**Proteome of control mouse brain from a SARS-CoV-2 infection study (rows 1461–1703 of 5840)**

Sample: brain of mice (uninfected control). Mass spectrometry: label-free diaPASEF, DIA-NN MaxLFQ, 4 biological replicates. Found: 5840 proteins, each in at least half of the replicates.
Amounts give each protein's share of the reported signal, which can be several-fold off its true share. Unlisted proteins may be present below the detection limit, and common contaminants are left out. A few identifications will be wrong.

Rank,Gene,Accession,Protein name,Share (ppm)
1461,Prnp,P04925,Major prion protein,110
1462,Iqsec2,Q5DU25,IQ motif and SEC7 domain-containing protein 2,110
1463,Kcnj3,P63250,G protein-activated inward rectifier potassium channel 1,110
1464,Trim28,Q62318,Transcription intermediary factor 1-beta,110
1465,Nmral1,Q8K2T1,NmrA-like family domain-containing protein 1,110
1466,Rpl22,P67984,Large ribosomal subunit protein eL22,110
1467,Gdpd1,Q9CRY7,Lysophospholipase D GDPD1,110
1468,Prepl,Q8C167,Prolyl endopeptidase-like,110
1469,Copa,Q8CIE6,Coatomer subunit alpha,110
1470,Cst3,P21460,Cystatin-C,110
1471,Gas7,Q60780,Growth arrest-specific protein 7,110
1472,Mrps34,Q9JIK9,Small ribosomal subunit protein mS34,110
1473,Gad2,P48320,Glutamate decarboxylase 2,110
1474,Mtx2,O88441,Metaxin-2,110
1475,Bcam,Q9R069,Basal cell adhesion molecule,110
1476,Rpl21,O09167,Large ribosomal subunit protein eL21,110
1477,Lrg1,Q91XL1,Leucine-rich HEV glycoprotein,110
1478,Prep,Q9QUR6,Prolyl endopeptidase,110
1479,Anxa3,O35639,Annexin A3,110
1480,Gabarapl2,P60521,Gamma-aminobutyric acid receptor-associated protein-like 2,110
1481,Nup133,Q8R0G9,Nuclear pore complex protein Nup133,110
1482,Fat1,A0A087WRT4,FAT atypical cadherin 1,110
1483,Slc24a2,Q8BUN9,Sodium/potassium/calcium exchanger 2,110
1484,Gabbr2,Q80T41,Gamma-aminobutyric acid type B receptor subunit 2,110
1485,Pgp,Q8CHP8,Glycerol-3-phosphate phosphatase,110
1486,Phpt1,Q9DAK9,14 kDa phosphohistidine phosphatase,110
1487,Sgta,Q8BJU0,Small glutamine-rich tetratricopeptide repeat-containing protein alpha,110
1488,Sri,Q6P069,Sorcin,110
1489,Slirp,Q9D8T7,"SRA stem-loop-interacting RNA-binding protein, mitochondrial",110
1490,Sec31a,Q3UPL0,Protein transport protein Sec31A,110
1491,Afdn,Q9QZQ1,Afadin,110
1492,Rpl32,P62911,Large ribosomal subunit protein eL32,110
1493,Ubxn1,Q922Y1,UBX domain-containing protein 1,110
1494,Eppk1/Plec,Q8R0W0,Epiplakin,110
1495,Wdr11,Q8K1X1,WD repeat-containing protein 11,110
1496,Sub1,P11031,Activated RNA polymerase II transcriptional coactivator p15,110
1497,Adgrb1,Q3UHD1,Adhesion G protein-coupled receptor B1,110
1498,Rab3gap2,Q8BMG7,Rab3 GTPase-activating protein non-catalytic subunit,110
1499,Snrnp70,Q62376,U1 small nuclear ribonucleoprotein 70 kDa,110
1500,Sort1,Q6PHU5,Sortilin,110
1501,Lactb,Q9EP89,"Serine beta-lactamase-like protein LACTB, mitochondrial",110
1502,Inf2,Q0GNC1,Inverted formin-2,110
1503,Scai,Q8C8N2,Protein SCAI,110
1504,Asah1,Q9WV54,Acid ceramidase,110
1505,Gabrb1/Gabrb3/Gabrb2,P50571,Gamma-aminobutyric acid receptor subunit beta-1,110
1506,Trim9,Q8C7M3,E3 ubiquitin-protein ligase TRIM9,100
1507,Slc25a51,Q5HZI9,Mitochondrial nicotinamide adenine dinucleotide transporter SLC25A51,100
1508,Eno3,P21550,Beta-enolase,100
1509,Acot9,Q9R0X4,"Acyl-coenzyme A thioesterase 9, mitochondrial",100
1510,Psmd5,Q8BJY1,26S proteasome non-ATPase regulatory subunit 5,100
1511,Myo5b/Myo5a,P21271,Unconventional myosin-Vb,100
1512,Tcea1,P10711,Transcription elongation factor A protein 1,100
1513,Scamp3,O35609,Secretory carrier-associated membrane protein 3,100
1514,Cirbp,P60824,Cold-inducible RNA-binding protein,100
1515,Tbc1d24,Q3UUG6,TBC1 domain family member 24,100
1516,Psmd4,O35226,26S proteasome non-ATPase regulatory subunit 4,100
1517,Emb,P21995,Embigin,100
1518,Mtcl3,Q6NZL0,Microtubule cross-linking factor 3,100
1519,Pfdn6,Q03958,Prefoldin subunit 6,100
1520,Prxl2b,Q9DB60,Prostamide/prostaglandin F synthase,100
1521,Krt18,P05784,"Keratin, type I cytoskeletal 18",100
1522,Nampt,Q99KQ4,Nicotinamide phosphoribosyltransferase,100
1523,Ppp2r2a,Q6P1F6,Serine/threonine-protein phosphatase 2A 55 kDa regulatory subunit B alpha isoform,100
1524,Gspt2/Gspt1,Q149F3,Eukaryotic peptide chain release factor GTP-binding subunit ERF3B,100
1525,Gucy1b1,O54865,Guanylate cyclase soluble subunit beta-1,100
1526,Rps27/Rps27l,Q6ZWU9,Small ribosomal subunit protein eS27,100
1527,Tmx2,Q9D710,Thioredoxin-related transmembrane protein 2,100
1528,Ptrh2,Q8R2Y8,"Peptidyl-tRNA hydrolase 2, mitochondrial",100
1529,Crkl,P47941,Crk-like protein,100
1530,Sh3bgrl,Q9JJU8,Adapter Sh3bgrl,100
1531,Mat2a,Q3THS6,S-adenosylmethionine synthase isoform type-2,100
1532,Habp4,Q9JKS5,Intracellular hyaluronan-binding protein 4,100
1533,Kars1,Q99MN1,Lysine--tRNA ligase,100
1534,Maea,Q4VC33,E3 ubiquitin-protein transferase MAEA,100
1535,Cntfr,O88507,Ciliary neurotrophic factor receptor subunit alpha,100
1536,Slc25a20,Q9Z2Z6,Mitochondrial carnitine/acylcarnitine carrier protein,100
1537,Wfs1,P56695,Wolframin,100
1538,Mrpl38,Q8K2M0,Large ribosomal subunit protein mL38,100
1539,Nf1,Q04690,Neurofibromin,100
1540,Ppp5c,Q60676,Serine/threonine-protein phosphatase 5,100
1541,Tubb2b,Q9CWF2,Tubulin beta-2B chain,100
1542,Vti1b,O88384,Vesicle transport through interaction with t-SNAREs homolog 1B,100
1543,Sdr39u1,Q5M8N4,Epimerase family protein SDR39U1,100
1544,Vars1,Q9Z1Q9,Valine--tRNA ligase,100
1545,Ddx6,P54823,Probable ATP-dependent RNA helicase DDX6,100
1546,Ttc4,Q8R3H9,Tetratricopeptide repeat protein 4,100
1547,Sec22b,O08547,Vesicle-trafficking protein SEC22b,100
1548,Atp6v1g2,Q9WTT4,V-type proton ATPase subunit G 2,100
1549,Slc25a27,Q9D6D0,Mitochondrial uncoupling protein 4,100
1550,Gars1,Q9CZD3,Glycine--tRNA ligase,100
1551,Kcnq2,Q9Z351,Potassium voltage-gated channel subfamily KQT member 2,100
1552,Jam3,Q9D8B7,Junctional adhesion molecule C,100
1553,Itgb1,P09055,Integrin beta-1,100
1554,Rdh5,O55240,Retinol dehydrogenase 5,100
1555,Septin2,P42208,Septin-2,100
1556,Ak5,Q920P5,Adenylate kinase isoenzyme 5,100
1557,Nol3,Q9D1X0,Nucleolar protein 3,100
1558,Prpf19,Q99KP6,Pre-mRNA-processing factor 19,100
1559,Rpl36a,P83882,Large ribosomal subunit protein eL42,100
1560,Gss,P51855,Glutathione synthetase,100
1561,Gnb4,P29387,Guanine nucleotide-binding protein subunit beta-4,100
1562,Timm13,P62075,Mitochondrial import inner membrane translocase subunit Tim13,99
1563,Serpina3k,P07759,Serine protease inhibitor A3K,99
1564,Kcnd2,Q9Z0V2,A-type voltage-gated potassium channel KCND2,99
1565,Gltp,Q9JL62,Glycolipid transfer protein,99
1566,Gmps,Q3THK7,GMP synthase [glutamine-hydrolyzing],99
1567,Exoc7,O35250,Exocyst complex component 7,99
1568,Chp1,P61022,Calcineurin B homologous protein 1,99
1569,Naxd,Q9CZ42,ATP-dependent (S)-NAD(P)H-hydrate dehydratase,99
1570,Ablim2,Q8BL65,Actin-binding LIM protein 2,99
1571,Prune1,Q8BIW1,Exopolyphosphatase PRUNE1,99
1572,Mecp2,Q9Z2D6,Methyl-CpG-binding protein 2,99
1573,Rpl34,Q9D1R9,Large ribosomal subunit protein eL34,99
1574,Arl6,O88848,ADP-ribosylation factor-like protein 6,99
1575,Dnaja4,Q9JMC3,DnaJ homolog subfamily A member 4,99
1576,App,P12023,Amyloid-beta precursor protein,99
1577,Acot11,Q8VHQ9,Acyl-coenzyme A thioesterase 11,98
1578,Ppp1r21,Q3TDD9,Protein phosphatase 1 regulatory subunit 21,98
1579,Zc2hc1a,Q8BJH1,Zinc finger C2HC domain-containing protein 1A,98
1580,Txnrd1,Q9JMH6,"Thioredoxin reductase 1, cytoplasmic",98
1581,Sipa1l1,Q8C0T5,Signal-induced proliferation-associated 1-like protein 1,98
1582,Fn3krp,Q8K274,Ketosamine-3-kinase,98
1583,Rpl23,P62830,Large ribosomal subunit protein uL14,98
1584,Htt,P42859,Huntingtin,98
1585,Rabl6,Q5U3K5,Rab-like protein 6,98
1586,Mlf2,Q99KX1,Myeloid leukemia factor 2,98
1587,Prkar1b,P12849,cAMP-dependent protein kinase type I-beta regulatory subunit,98
1588,Pcyox1,Q9CQF9,Prenylcysteine oxidase 1,98
1589,Irgq,Q8VIM9,Immunity-related GTPase family Q protein,98
1590,G6pdx,Q00612,Glucose-6-phosphate 1-dehydrogenase X,97
1591,Eif3a,P23116,Eukaryotic translation initiation factor 3 subunit A,97
1592,Bcl2l13,P59017,Bcl-2-like protein 13,97
1593,Prr7,Q3V0I2,Proline-rich protein 7,97
1594,FAM120A,Q6A0A9,Constitutive coactivator of PPAR-gamma-like protein 1,97
1595,Vps26a,P40336,Vacuolar protein sorting-associated protein 26A,97
1596,Adss1,P28650,Adenylosuccinate synthetase isozyme 1,97
1597,Isyna1,Q9JHU9,Inositol-3-phosphate synthase 1,97
1598,Map4,P27546,Microtubule-associated protein 4,97
1599,Vps16,Q920Q4,Vacuolar protein sorting-associated protein 16 homolog,97
1600,Vps51,Q3UVL4,Vacuolar protein sorting-associated protein 51 homolog,97
1601,Slc4a8,Q8JZR6,Electroneutral sodium bicarbonate exchanger 1,97
1602,Arfgef1,G3X9K3,Brefeldin A-inhibited guanine nucleotide-exchange protein 1,97
1603,Adcy1,O88444,Adenylate cyclase type 1,97
1604,Rab3b,Q9CZT8,Ras-related protein Rab-3B,96
1605,Alg2,Q9DBE8,"Alpha-1,3/1,6-mannosyltransferase ALG2",96
1606,Prkcsh,O08795,Glucosidase 2 subunit beta,96
1607,Acyp2,P56375,Acylphosphatase-2,96
1608,Snrpa1,P57784,U2 small nuclear ribonucleoprotein A',96
1609,Mtdh,Q80WJ7,Protein LYRIC,96
1610,Lnpk,Q7TQ95,Endoplasmic reticulum junction formation protein lunapark,96
1611,Glrx3,Q9CQM9,Glutaredoxin-3,96
1612,Hdac11,Q91WA3,Histone deacetylase 11,96
1613,Tnpo3,Q6P2B1,Transportin-3,96
1614,Ptbp2,Q91Z31,Polypyrimidine tract-binding protein 2,95
1615,Htra1,Q9R118,Serine protease HTRA1,95
1616,Psmd12,Q9D8W5,26S proteasome non-ATPase regulatory subunit 12,95
1617,Atp1a4,Q9WV27,Sodium/potassium-transporting ATPase subunit alpha-4,95
1618,Ppif,Q99KR7,"Peptidyl-prolyl cis-trans isomerase F, mitochondrial",95
1619,Abce1,P61222,ATP-binding cassette sub-family E member 1,95
1620,Psmd3,P14685,26S proteasome non-ATPase regulatory subunit 3,95
1621,Dgkb,Q6NS52,Diacylglycerol kinase beta,95
1622,Stxbp5l,Q5DQR4,Syntaxin-binding protein 5-like,95
1623,Aco1,P28271,Cytoplasmic aconitate hydratase,95
1624,Scamp5,Q9JKD3,Secretory carrier-associated membrane protein 5,95
1625,Mtatp8,P03930,ATP synthase F(0) complex subunit 8,95
1626,Atxn10,P28658,Ataxin-10,95
1627,Prpf8,Q99PV0,Pre-mRNA-processing-splicing factor 8,95
1628,Chordc1,Q9D1P4,Cysteine and histidine-rich domain-containing protein 1,95
1629,Adcy9,P51830,Adenylate cyclase type 9,95
1630,Vps18,Q8R307,Vacuolar protein sorting-associated protein 18 homolog,94
1631,Eif3i,Q9QZD9,Eukaryotic translation initiation factor 3 subunit I,94
1632,Osbpl1a,Q91XL9,Oxysterol-binding protein-related protein 1,94
1633,Psd,Q5DTT2,PH and SEC7 domain-containing protein 1,94
1634,Pitpnb,P53811,Phosphatidylinositol transfer protein beta isoform,94
1635,Txndc17,Q9CQM5,Thioredoxin domain-containing protein 17,94
1636,Frrs1l,B1AXV0,DOMON domain-containing protein FRRS1L,94
1637,Psmd14,O35593,26S proteasome non-ATPase regulatory subunit 14,94
1638,Them4,Q3UUI3,Acyl-coenzyme A thioesterase THEM4,94
1639,Gnai2,P08752,Guanine nucleotide-binding protein G(i) subunit alpha-2,94
1640,Rps24,P62849,Small ribosomal subunit protein eS24,94
1641,Tbcb,Q9D1E6,Tubulin-folding cofactor B,94
1642,Myg1,Q9JK81,MYG1 exonuclease,94
1643,Tra2b,P62996,Transformer-2 protein homolog beta,94
1644,Dnajb6,O54946,DnaJ homolog subfamily B member 6,94
1645,Gls2,Q571F8,"Glutaminase liver isoform, mitochondrial",93
1646,Eif3f,Q9DCH4,Eukaryotic translation initiation factor 3 subunit F,93
1647,Mink1,Q9JM52,Misshapen-like kinase 1,93
1648,Mt-Cyb,P00158,Cytochrome b,93
1649,Mff,Q6PCP5,Mitochondrial fission factor,93
1650,Dync1li2,Q6PDL0,Cytoplasmic dynein 1 light intermediate chain 2,93
1651,Nrn1,Q8CFV4,Neuritin,93
1652,Vma21,Q78T54,Vacuolar ATPase assembly integral membrane protein Vma21,93
1653,Ociad2,Q9D8W7,OCIA domain-containing protein 2,93
1654,Slc44a2,Q8BY89,Choline transporter-like protein 2,93
1655,Rab3gap1,Q80UJ7,Rab3 GTPase-activating protein catalytic subunit,93
1656,Vipas39,Q8BGQ1,Spermatogenesis-defective protein 39 homolog,93
1657,Gpc1,Q9QZF2,Glypican-1,93
1658,Mtpn,P62774,Myotrophin,93
1659,Anxa11,P97384,Annexin A11,93
1660,Plbd2,Q3TCN2,Putative phospholipase B-like 2,92
1661,Gria1,P23818,Glutamate receptor 1,92
1662,Acad8,Q9D7B6,"Isobutyryl-CoA dehydrogenase, mitochondrial",92
1663,Magi2,Q9WVQ1,"Membrane-associated guanylate kinase, WW and PDZ domain-containing protein 2",92
1664,Apba2,P98084,Amyloid-beta A4 precursor protein-binding family A member 2,92
1665,Psmb3,Q9R1P1,Proteasome subunit beta type-3,92
1666,Ubr4,A2AN08,E3 ubiquitin-protein ligase UBR4,92
1667,Vkorc1l1,Q6TEK5,Vitamin K epoxide reductase complex subunit 1-like protein 1,92
1668,Eif2s3x,Q9Z0N1,"Eukaryotic translation initiation factor 2 subunit 3, X-linked",92
1669,Eif3l,Q8QZY1,Eukaryotic translation initiation factor 3 subunit L,92
1670,Ensa,P60840,Alpha-endosulfine,92
1671,Trappc4,Q9ES56,Trafficking protein particle complex subunit 4,92
1672,Tmem65,Q4VAE3,Transmembrane protein 65,92
1673,Echdc1,Q9D9V3,Ethylmalonyl-CoA decarboxylase,92
1674,Stxbp5,Q8K400,Syntaxin-binding protein 5,92
1675,Mcu,Q3UMR5,"Calcium uniporter protein, mitochondrial",91
1676,Agk,Q9ESW4,"Acylglycerol kinase, mitochondrial",91
1677,Purb,O35295,Transcriptional regulator protein Pur-beta,91
1678,Slk,O54988,STE20-like serine/threonine-protein kinase,91
1679,Psmc3,O88685,26S proteasome regulatory subunit 6A,91
1680,Dtnb/Dtna,O70585,Dystrobrevin beta,91
1681,Mboat7,Q8CHK3,Membrane-bound acylglycerophosphatidylinositol O-acyltransferase MBOAT7,91
1682,Rsu1,Q01730,Ras suppressor protein 1,91
1683,Agfg1,Q8K2K6,Arf-GAP domain and FG repeat-containing protein 1,91
1684,Slc27a4,Q91VE0,Long-chain fatty acid transport protein 4,91
1685,U2af1,Q9D883,Splicing factor U2AF 35 kDa subunit,91
1686,Ak2,Q9WTP6,"Adenylate kinase 2, mitochondrial",91
1687,Akr1b10,G5E895,"Aldo-keto reductase family 1, member B10 (aldose reductase)",91
1688,Igsf21,Q7TNR6,Immunoglobulin superfamily member 21,91
1689,Pepd,Q11136,Xaa-Pro dipeptidase,91
1690,Ppp1r1a,Q9ERT9,Protein phosphatase 1 regulatory subunit 1A,91
1691,Cacng8,Q8VHW2,Voltage-dependent calcium channel gamma-8 subunit,91
1692,Lpgat1,Q91YX5,Acyl-CoA:lysophosphatidylglycerol acyltransferase 1,91
1693,Myadm,O35682,Myeloid-associated differentiation marker,90
1694,Snx4,Q91YJ2,Sorting nexin-4,90
1695,Dlgap2,Q8BJ42,Disks large-associated protein 2,90
1696,Stx12,Q9ER00,Syntaxin-12,90
1697,Coro2a,Q8C0P5,Coronin-2A,90
1698,Clint1,Q99KN9,Clathrin interactor 1,90
1699,Csnk1d/Csnk1e,Q9DC28,Casein kinase I isoform delta,90
1700,Hsbp1,Q9CQZ1,Heat shock factor-binding protein 1,90
1701,Ssb,P32067,Lupus La protein homolog,90
1702,Strn3,Q9ERG2,Striatin-3,90
1703,Slc39a10,Q6P5F6,Zinc transporter ZIP10,89